## Gsk3b, Glycogen synthase kinase-3 beta in Rattus norvegicus

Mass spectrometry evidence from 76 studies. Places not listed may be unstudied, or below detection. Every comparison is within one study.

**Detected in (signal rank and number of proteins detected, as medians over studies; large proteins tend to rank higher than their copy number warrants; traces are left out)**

medial prefrontal cortex; no. 590 of 4500 (1 study)
cortical neurons; no. 600 of 3300 (2 studies, 570 to 640)
nucleus accumbens; no. 960 of 5900 (2 studies, 630 to 1300)
medial amygdala; no. 880 of 4500 (1 study)
hippocampus; no. 910 of 4200 (10 studies, middle half 770 to 1100)
frontal cortex; no. 1200 of 5800 (2 studies, 550 to 1800)
cerebellar white matter; no. 1100 of 4900 (1 study)
heart ventricle; no. 730 of 2100 (1 study)
spinal cord; no. 1200 of 5500 (4 studies, 820 to 2100)
right atrium; no. 1300 of 5700 (1 study)
left atrium; no. 1300 of 5600 (1 study)
right ventricle; no. 1300 of 5300 (1 study)
primitive heart tube; no. 1500 of 7100 (1 study)
left ventricle; no. 1300 of 5400 (1 study)
heart; no. 1200 of 4200 (9 studies, middle half 1100 to 1300)
cerebral cortex; no. 1100 of 3900 (1 study)
cerebellum molecular layer; no. 1300 of 5100 (1 study)
neurointermediate lobe of pituitary; no. 1600 of 7400 (2 studies, 1500 to 1700)
brain; no. 1000 of 3000 (8 studies, middle half 930 to 1100)
trigeminal ganglion; no. 1300 of 4800 (1 study)
heart left ventricle; no. 1100 of 3300 (4 studies, 860 to 1300)
heart primordium; no. 1700 of 7200 (1 study)
neocortex; no. 1200 of 3300 (1 study)
INS-1E cells; no. 1800 of 6300 (2 studies, 1600 to 2000)
lateral septum; no. 1400 of 3800 (1 study)
cardiomyocytes; no. 1500 of 4000 (3 studies, 1200 to 2500)
astrocytes; no. 1400 of 3700 (1 study)
cardiac fibroblasts; no. 1300 of 2800 (1 study)
cultured neuronal cells; no. 2100 of 6300 (1 study)
spinal dorsal horn; no. 1100 of 1700 (1 study)
glomerulus; no. 2200 of 6200 (1 study)
kidney tubules; no. 2300 of 5900 (1 study)
PC12 cells; no. 1800 of 3600 (3 studies, 1000 to 1800)
lung; no. 2100 of 5100 (3 studies, 1500 to 3700)
NR8383 cells; no. 2400 of 6000 (1 study)
submandibular gland; no. 2300 of 4700 (1 study)
spleen; no. 1700 of 2600 (1 study)
liver; no. 2500 of 5300 (2 studies, 2400 to 2600)
skeletal muscle; no. 2100 of 3400 (1 study)
kidney; no. 3100 of 7300 (3 studies, 2900 to 3400)
oligodendrocyte precursor cells; no. 2200 of 3400 (1 study)
Sertoli cells; no. 2600 of 4400 (1 study)
bone marrow mesenchymal stromal cells; no. 3400 of 7300 (1 study)
testis; no. 2600 of 4200 (2 studies, 2000 to 3200)
thymus; no. 2600 of 3800 (1 study)

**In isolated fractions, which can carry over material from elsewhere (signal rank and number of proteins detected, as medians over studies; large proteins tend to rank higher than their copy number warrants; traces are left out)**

brain, synaptic vesicles; no. 310 of 2300 (2 studies, 250 to 370)
cultured neurons, membranes; no. 330 of 2300 (1 study)
frontal cortex, synaptosomes; no. 650 of 6700 (1 study)
INS-1E cells, cytoplasm; no. 1200 of 6800 (1 study)
hippocampus, synaptoneurosomes; no. 1000 of 3800 (1 study)
INS-1E cells, nucleus; no. 2500 of 9300 (1 study)
INS-1E cells, membranes; no. 2500 of 9300 (1 study)

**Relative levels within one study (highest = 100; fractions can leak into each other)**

brain 100, heart 59, skeletal muscle 37, lung 30, down to kidney 14
tumor cell spheroids 100, angiotumoroids 44, microvascular fragment spheroids 38
fractions of INS-1E cells: cytoplasm 100, whole 43, nucleus 36, membranes 30

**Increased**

ATG5 knockout vs wild type [rat PC12 cells (total cell lysate)]: 1.9x (n=3)

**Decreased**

angiotumoroid (tumor cells plus microvascular fragments) vs tumor cell spheroid [angiotumoroids of primary rat breast tumor cells co-cultured with adipose-derived microvascular fragments in low-attachment culture vs spheroids of primary rat breast tumor cells grown in low-attachment culture]: 2x (n=4)

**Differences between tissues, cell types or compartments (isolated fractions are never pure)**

synaptic vesicle fraction vs synaptosome fraction [Rattus norvegicus brain]: 2.7x higher (n=3)
cytoplasm vs total lysate [Rattus norvegicus INS-1E cells]: 1.8x higher (n=3)
membrane fraction vs total lysate [Rattus norvegicus INS-1E cells]: 1.7x lower (n=3)
liver vs brain [Rattus norvegicus]: 11x lower (n=8, technical repeats)
lung vs kidney [Rattus norvegicus]: 1.6x higher (n=4)
skeletal muscle vs liver, both fresh frozen [Rattus norvegicus]: 6.4x higher (n=4)
leg muscle vs kidney [Rattus norvegicus]: 1.7x higher (n=4)

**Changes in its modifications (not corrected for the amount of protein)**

S9 phosphorylation (P18266): hyperosmotic stress vs untreated [differentiated rat L6 myotubes]: 2.5x higher (n=3)